## Proteins in the culture medium of phosphate-replete fission yeast (Schizosaccharomyces pombe) (rows 1–275 of 2756)

Fission yeast cells were grown for 12 hours in a defined synthetic medium containing phosphate. The cells were then removed by centrifugation and filtration, and the proteins left in the medium were concentrated and identified. The sample shows what the yeast releases into its surroundings when phosphate is plentiful.

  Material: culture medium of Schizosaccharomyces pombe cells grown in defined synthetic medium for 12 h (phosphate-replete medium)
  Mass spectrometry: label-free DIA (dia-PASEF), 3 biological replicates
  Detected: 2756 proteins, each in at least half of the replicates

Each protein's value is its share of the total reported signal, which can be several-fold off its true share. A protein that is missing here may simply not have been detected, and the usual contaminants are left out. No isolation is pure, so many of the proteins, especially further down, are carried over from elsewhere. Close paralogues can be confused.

1. gas2 1,3-beta-glucanosyltransferase gas2  7.7%
2. pdc101 Probable pyruvate decarboxylase Pdc101  5%
3. eno101 Enolase 1-1  3.2%
4. pgk1 Phosphoglycerate kinase  2.9%
5. tef101 Elongation factor 1-alpha-A  2.6%
6. SPAC1039.02 Uncharacterized protein C1039.02  2.3%
7. SPAC922.04 Uncharacterized protein C922.04  2.2%
8. pgi1 Glucose-6-phosphate isomerase  2.2%
9. oga1 Ribosome-associated protein oga1  2.1%
10. pho1 Acid phosphatase  1.9%
11. tdh1 Glyceraldehyde-3-phosphate dehydrogenase 1  1.9%
12. asl1 Alkali-sensitive linkage protein 1  1.8%
13. gpm1 Phosphoglycerate mutase  1.6%
14. ubi1/uep1 Ubiquitin-ribosomal protein eL40A fusion protein  1.5%
15. rds1 Protein rds1  1.3%
16. adg3 Probable secreted beta-glucosidase adg3  1.2%
17. psu1 Probable secreted beta-glucosidase PSU1  1.2%
18. SPAPB24D3.07c Uncharacterized protein PB24D3.07c  1.1%
19. exg1 Glucan 1,3-beta-glucosidase 1  1.1%
20. mae2 NAD-dependent malic enzyme  1%
21. sod1 Superoxide dismutase [Cu-Zn]  0.99%
22. SPAPB1E7.04c Chitinase-like protein PB1E7.04c  0.8%
23. adh1 Alcohol dehydrogenase  0.75%
24. sks2 Ribosome-associated molecular chaperone sks2  0.74%
25. SPBPB7E8.01 Uncharacterized protein PB7E8.01  0.72%
26. plb1 Lysophospholipase 1  0.71%
27. gas1 1,3-beta-glucanosyltransferase gas1  0.69%
28. tef5 Elongation factor 1-beta  0.68%
29. btf3 Nascent polypeptide-associated complex subunit beta  0.67%
30. swo1 Heat shock protein 90 homolog  0.61%
31. agn1 Glucan endo-1,3-alpha-glucosidase agn1  0.6%
32. eng1 Primary septum glucan endo-1,3-beta-D-glucosidase  0.54%
33. obr1 P25 protein  0.54%
34. pyk1 Pyruvate kinase  0.53%
35. SPBP23A10.11c Probable circularly permuted 1,3-beta-glucanase P23A10.11c YJL171C  0.53%
36. SPBC215.13 Uncharacterized serine-rich protein C215.13  0.53%
37. SPBPB2B2.06c Uncharacterized protein PB2B2.06c  0.47%
38. SPCC306.11 Uncharacterized protein C306.11  0.46%
39. pi047 Adenosylhomocysteinase  0.45%
40. ssa2 Probable heat shock protein ssa2  0.45%
41. rpp203 Large ribosomal subunit protein P2C  0.43%
42. trx1 Thioredoxin-1  0.41%
43. hom2 Aspartate-semialdehyde dehydrogenase  0.41%
44. bgl2 Glucan 1,3-beta-glucosidase  0.4%
45. rps1001 Small ribosomal subunit protein eS10A  0.39%
46. mbf1 Multiprotein-bridging factor 1  0.39%
47. SPAPB2C8.01 Putative cell agglutination protein SPAPB2C8.01  0.39%
48. sec8 Exocyst complex component sec8  0.37%
49. vip1 Protein vip1  0.36%
50. adk1 Adenylate kinase  0.36%
51. SPAC30D11.01c Uncharacterized family 31 glucosidase C30D11.01c  0.36%
52. hsp9 Heat shock protein hsp9  0.35%
53. rps1002 Small ribosomal subunit protein eS10B  0.35%
54. erg10 Acetyl-CoA acetyltransferase  0.34%
55. vht1 Vitamin H transporter 1  0.32%
56. pho4 Thiamine-repressible acid phosphatase pho4  0.32%
57. act1 Actin  0.32%
58. sui1 Protein translation factor sui1  0.32%
59. SPBC2G5.05 Probable transketolase  0.31%
60. fba1 Fructose-bisphosphate aldolase  0.31%
61. rps102 Small ribosomal subunit protein eS1B  0.3%
62. grx1 Glutaredoxin-1  0.3%
63. sbp1 Ran-specific GTPase-activating protein 1  0.3%
64. sam1 S-adenosylmethionine synthase  0.28%
65. SPAC8C9.04 Meiotically up-regulated protein C8C9.04  0.27%
66. SPAC458.02c Uncharacterized protein C458.02c  0.27%
67. pma1 Plasma membrane ATPase 1  0.27%
68. rpl8 Large ribosomal subunit protein eL8  0.27%
69. tif51a Eukaryotic translation initiation factor 5A-1  0.27%
70. SPAC24C9.12c Probable serine hydroxymethyltransferase, cytosolic  0.26%
71. eft201 Elongation factor 2  0.26%
72. met26 Probable 5-methyltetrahydropteroyltriglutamate--homocysteine methyltransferase  0.26%
73. gas5 1,3-beta-glucanosyltransferase gas5  0.24%
74. SPBC1539.06 Putative acyl-CoA-binding protein  0.24%
75. tpi1 Triosephosphate isomerase  0.24%
76. SPAC56E4.03 Aromatic amino acid aminotransferase C56E4.03  0.23%
77. cof1 Cofilin  0.22%
78. syb1 Synaptobrevin homolog 1  0.22%
79. car2 Ornithine aminotransferase car2  0.21%
80. wos2 Protein wos2  0.21%
81. ecm33 Cell wall protein ecm33  0.21%
82. pmp20 Peroxisomal membrane associated protein 20  0.2%
83. SPBC21C3.19 SDO1-like protein C21C3.19  0.2%
84. mmf1 Protein mmf1, mitochondrial  0.2%
85. SPAC27D7.11c Uncharacterized but2-like protein C27D7.11c  0.19%
86. tif51b Eukaryotic translation initiation factor 5A-2  0.19%
87. rhp23 UV excision repair protein rhp23  0.18%
88. pfl8 Putative cell agglutination protein pfl8  0.18%
89. SPBC18E5.07 Uncharacterized serine-rich protein C18E5.07  0.18%
90. fip1 Plasma membrane iron permease  0.17%
91. SPAC926.06c Uncharacterized leucine-rich repeat-containing protein C926.06c  0.16%
92. egd2 Nascent polypeptide-associated complex subunit alpha  0.16%
93. agl1 Alpha-glucosidase  0.16%
94. cam1 Calmodulin  0.16%
95. plb3 Probable lysophospholipase 3  0.16%
96. pfk1 ATP-dependent 6-phosphofructokinase  0.16%
97. SPBPB2B2.15/SPAC1348.06c/SPAC977.05c VEL1-related protein SPBPB2B2.15  0.15%
98. ded1 ATP-dependent RNA helicase ded1  0.15%
99. ilv5 Probable ketol-acid reductoisomerase, mitochondrial  0.15%
100. gpd1 Glycerol-3-phosphate dehydrogenase [NAD(+)] 1  0.15%
101. tam13 Uncharacterized protein tam13  0.14%
102. gua1 Inosine-5'-monophosphate dehydrogenase  0.14%
103. pab1 Polyadenylate-binding protein, cytoplasmic and nuclear  0.14%
104. rpl6 Large ribosomal subunit protein eL6  0.14%
105. tef3 Elongation factor 3  0.14%
106. aah1 Alpha-amylase 1  0.13%
107. SPAC26F1.07 Uncharacterized oxidoreductase C26F1.07  0.13%
108. sti1 Heat shock protein sti1 homolog  0.13%
109. tam11 Uncharacterized protein tam11  0.13%
110. spp27 Upstream activation factor subunit spp27  0.13%
111. sxa1 Aspartic proteinase sxa1  0.13%
112. erg6 Sterol 24-C-methyltransferase erg6  0.13%
113. sce3 Probable RNA-binding protein sce3  0.12%
114. ssc1 Iron-sulfur cluster biogenesis chaperone, mitochondrial  0.12%
115. def1 RNA polymerase II degradation factor 1  0.12%
116. plb4/SPBC1348.10c Probable lysophospholipase 4  0.12%
117. SPCC1840.08c Uncharacterized protein C1840.08c  0.11%
118. aru1 Arginase  0.11%
119. tif212 Probable eukaryotic translation initiation factor 2 subunit beta  0.11%
120. cyp4 Peptidyl-prolyl cis-trans isomerase B  0.11%
121. pil1 Probable sphingolipid long chain base-responsive protein pil1  0.11%
122. SPBC660.16 6-phosphogluconate dehydrogenase, decarboxylating  0.099%
123. ppi1 Peptidyl-prolyl cis-trans isomerase  0.099%
124. urg2 Putative uracil phosphoribosyltransferase urg2  0.098%
125. fyu1 Probable UTP--glucose-1-phosphate uridylyltransferase  0.098%
126. dug1 Cys-Gly metallodipeptidase dug1  0.097%
127. mlo3 mRNA export protein mlo3  0.096%
128. mlo1 Protein mlo1  0.096%
129. srp2 Pre-mRNA-splicing factor srp2  0.094%
130. SPAC22G7.01c Uncharacterized peptidase C22G7.01c  0.094%
131. slt1 Protein slt1  0.093%
132. p23fy Translationally-controlled tumor protein homolog  0.093%
133. SPAC30C2.04 tRNA-aminoacylation cofactor arc1  0.089%
134. tal1 Transaldolase  0.088%
135. mas5 Mitochondrial protein import protein mas5  0.088%
136. zrt1 Zinc-regulated transporter 1  0.085%
137. pmm1 Phosphomannomutase  0.085%
138. sgt2 Small glutamine-rich tetratricopeptide repeat-containing protein 2  0.084%
139. lat1 Dihydrolipoyllysine-residue acetyltransferase component of pyruvate dehydrogenase complex, mitochondrial  0.083%
140. krp1 Dibasic-processing endoprotease  0.079%
141. hxk2 Hexokinase-2  0.079%
142. SPAC57A7.12 Heat shock protein 70 homolog C57A7.12  0.075%
143. SPBC30D10.05c Uncharacterized oxidoreductase C30D10.05c  0.074%
144. hsp10 10 kDa heat shock protein, mitochondrial  0.074%
145. ths1 Threonine--tRNA ligase, cytoplasmic  0.073%
146. SPCC794.11c ENTH domain-containing protein C794.11c  0.072%
147. SPCPB16A4.07 Uncharacterized protein PB16A4.07  0.072%
148. fim1 Fimbrin  0.072%
149. sod2 Superoxide dismutase [Mn], mitochondrial  0.072%
150. cap1 Adenylyl cyclase-associated protein  0.071%
151. SPBC21B10.08c Uncharacterized protein C21B10.08c  0.07%
152. rps101 Small ribosomal subunit protein eS1A  0.07%
153. SPCC14G10.04 Uncharacterized protein C14G10.04  0.07%
154. tpx1 Peroxiredoxin tpx1  0.07%
155. SPBC21H7.03c Thiamine-repressible acid phosphatase SPBC21H7.03c  0.07%
156. SPAC24C9.08 Uncharacterized carboxypeptidase C24C9.08  0.069%
157. SPAC23A1.17 SH3 domain-containing protein C23A1.17  0.068%
158. SPCC285.05 Probable purine nucleoside permease C285.05  0.068%
159. vrp1 Verprolin  0.065%
160. krs1 Lysine--tRNA ligase, cytoplasmic  0.063%
161. aco2 Aconitase-ribosomal protein bL21m fusion protein  0.063%
162. pcn1 Proliferating cell nuclear antigen  0.062%
163. tcg1 Single-stranded TG1-3 DNA-binding protein  0.062%
164. SPAC27D7.09c Uncharacterized but2-like protein C27D7.09c  0.062%
165. spi1 GTP-binding nuclear protein spi1  0.062%
166. ade10 Bifunctional purine biosynthesis protein ade10  0.062%
167. pss1 Heat shock protein homolog pss1  0.061%
168. mug134 mRNA stability protein mug134  0.061%
169. scs2 Vesicle-associated membrane protein-associated protein scs2  0.061%
170. mgl1 Putative monoglyceride lipase  0.061%
171. rfc2 Replication factor C subunit 2  0.06%
172. SPAC977.14c Putative aryl-alcohol dehydrogenase C977.14c  0.06%
173. tif471 Eukaryotic translation initiation factor 4 gamma  0.06%
174. ppa1 Inorganic pyrophosphatase  0.059%
175. cox4 Cytochrome c oxidase subunit 4, mitochondrial  0.059%
176. SPBC24C6.04 Probable delta-1-pyrroline-5-carboxylate dehydrogenase  0.059%
177. moe1 Eukaryotic translation initiation factor 3 subunit D  0.059%
178. but2 Uba3-binding protein but2  0.058%
179. SPBC11C11.06c Uncharacterized protein C11C11.06c  0.058%
180. htb1 Histone H2B-alpha  0.058%
181. pho2 4-nitrophenylphosphatase  0.058%
182. sbh1 Protein transport protein sec61 subunit beta  0.057%
183. fkh1 Peptidyl-prolyl cis-trans isomerase  0.057%
184. met17 Homocysteine synthase  0.056%
185. rpl1201/rpl1202 Large ribosomal subunit protein uL11A  0.055%
186. lsd90 Protein lsd90  0.055%
187. oca8 Probable cytochrome b5 2  0.055%
188. gus1 Probable glutamate--tRNA ligase, cytoplasmic  0.054%
189. dbp5 ATP-dependent RNA helicase dbp5  0.054%
190. hsp104 Heat shock protein 104  0.053%
191. arp2 Actin-related protein 2  0.053%
192. nup61 Nucleoporin nup61  0.052%
193. aah3 Alpha-amylase 3  0.052%
194. ypt5 GTP-binding protein ypt5  0.051%
195. arg4 Carbamoyl phosphate synthase arginine-specific large chain, mitochondrial  0.051%
196. SPAC12G12.07c Uncharacterized protein C12G12.07c  0.051%
197. dps1 Aspartate--tRNA ligase, cytoplasmic  0.051%
198. dfr1 Dihydrofolate reductase  0.05%
199. SPCC63.14 Uncharacterized protein C63.14  0.05%
200. SPAC24C9.06c Aconitate hydratase, mitochondrial  0.05%
201. SPBC28F2.11 HMG box-containing protein C28F2.11  0.05%
202. cdc48 Cell division cycle protein 48  0.05%
203. wtf14 Wtf element wtf14  0.049%
204. dph1 Deubiquitination-protection protein dph1  0.049%
205. rpp0 Large ribosomal subunit protein uL10  0.048%
206. gdh1 NADP-specific glutamate dehydrogenase  0.048%
207. rpl701 Large ribosomal subunit protein uL30C  0.047%
208. mpd2 GYF domain-containing protein mpd2  0.047%
209. SPBC3D6.13c Uncharacterized protein C3D6.13c  0.047%
210. vma8 V-type proton ATPase subunit D  0.046%
211. cdc22 Ribonucleoside-diphosphate reductase large chain  0.046%
212. lys9 Saccharopine dehydrogenase [NADP(+), L-glutamate-forming]  0.046%
213. SPAC25B8.12c Uncharacterized hydrolase C25B8.12c  0.046%
214. cdc8 Tropomyosin  0.046%
215. nup60 Nucleoporin nup60  0.045%
216. meu10 Meiotic expression up-regulated protein 10  0.045%
217. ght8 Probable high-affinity hexose transporter ght8, mitochondrial  0.045%
218. tif35 Eukaryotic translation initiation factor 3 subunit G  0.045%
219. hta1 Histone H2A-alpha  0.044%
220. SPBC32H8.05 UPF0642 protein C32H8.05  0.044%
221. pmt3 Ubiquitin-like protein pmt3/smt3  0.044%
222. cyc1 Cytochrome c  0.044%
223. lys3 Saccharopine dehydrogenase [NAD(+), L-lysine-forming]  0.044%
224. rpl2801 Large ribosomal subunit protein uL15B  0.044%
225. SPCC364.07 Putative D-3-phosphoglycerate dehydrogenase  0.043%
226. rpl1602 Large ribosomal subunit protein uL13A  0.043%
227. clc1 Clathrin light chain  0.043%
228. glo3 ADP-ribosylation factor GTPase-activating protein glo3  0.043%
229. SPBP8B7.05c Carbonic anhydrase  0.042%
230. SPCC338.12 Uncharacterized protein C338.12  0.042%
231. rtn1 Reticulon-like protein 1  0.042%
232. rpp101 Large ribosomal subunit protein P1A  0.042%
233. tho2 THO complex subunit 2  0.042%
234. rad24 Checkpoint signal transducer rad24  0.042%
235. SPAC23H3.15c Uncharacterized protein C23H3.15c  0.042%
236. rpn6 Probable 26S proteasome regulatory subunit rpn6  0.041%
237. sup35 Eukaryotic peptide chain release factor GTP-binding subunit  0.041%
238. prs1 Putative proline--tRNA ligase C19C7.06  0.041%
239. SPCC417.16 NADH dehydrogenase [ubiquinone] 1 alpha subcomplex subunit 4 homolog  0.041%
240. zwf1 Glucose-6-phosphate 1-dehydrogenase  0.041%
241. hxk1 Hexokinase-1  0.04%
242. SPBP35G2.12 Uncharacterized Nudix hydrolase P35G2.12  0.04%
243. suc22 Ribonucleoside-diphosphate reductase small chain  0.04%
244. cct4 T-complex protein 1 subunit delta  0.04%
245. gpx1 Glutathione peroxidase-like peroxiredoxin gpx1  0.039%
246. ste13 Putative ATP-dependent RNA helicase ste13  0.039%
247. lcf1 Long-chain-fatty-acid--CoA ligase 1  0.039%
248. SPAC17H9.14c Protein disulfide-isomerase C17H9.14c  0.038%
249. SPCC613.03 Uncharacterized calcium-binding protein C613.03  0.038%
250. lrs1 Putative leucine--tRNA ligase, cytoplasmic  0.038%
251. grx5 Monothiol glutaredoxin-5, mitochondrial  0.037%
252. SPAC4H3.09 Putative acyl carrier protein, mitochondrial  0.037%
253. zuo1 Zuotin  0.037%
254. trr1 Thioredoxin reductase  0.037%
255. SPBC14C8.04 Probable acetolactate synthase small subunit  0.037%
256. fio1 Iron transport multicopper oxidase fio1  0.037%
257. cta1 Catalase  0.037%
258. cpc2 Small ribosomal subunit protein RACK1  0.037%
259. SPBC16H5.12c Uncharacterized protein C16H5.12c  0.036%
260. SPBC2D10.19c Uncharacterized protein C2D10.19c  0.036%
261. lsm5 LSM complex subunit lsm5  0.036%
262. glo1 Lactoylglutathione lyase  0.036%
263. SPCC594.02c Uncharacterized protein C594.02c  0.036%
264. rad25 Checkpoint signal transducer rad25  0.036%
265. ade6 Phosphoribosylaminoimidazole carboxylase  0.036%
266. elp1 Elongator complex protein 1  0.036%
267. ptr3 Ubiquitin-activating enzyme E1 1  0.035%
268. lys4 Homocitrate synthase, mitochondrial  0.035%
269. cfr1 Cell fusion protein cfr1  0.035%
270. itr2 Myo-inositol transporter 2  0.034%
271. xks1 Xylulose kinase  0.034%
272. SPAC2E11.10 Putative 2-hydroxyacid dehydrogenase UNK4.10  0.034%
273. myo1 Myosin-1  0.034%
274. cam2 Myosin 1 light chain cam2  0.034%
275. ala1 Alanine--tRNA ligase  0.034%

Secreted cell-wall enzymes that remodel glucan are among the more abundant proteins. Gas2 ranks first, and exg1, adg3 and psu1 are also prominent, while agn1, eng1 and bgl2 sit lower. Alongside them sit abundant cytoplasmic proteins such as the glycolytic enzymes and elongation factor 1-alpha, which most likely reached the medium through leakage or lysis of some cells. The acid phosphatase Pho1 and the putative 5'-nucleotidase SPAC1039.02 (Efn2) are already detectable in phosphate-replete medium. The percentages are shares of the total protein signal in the sample, not absolute amounts.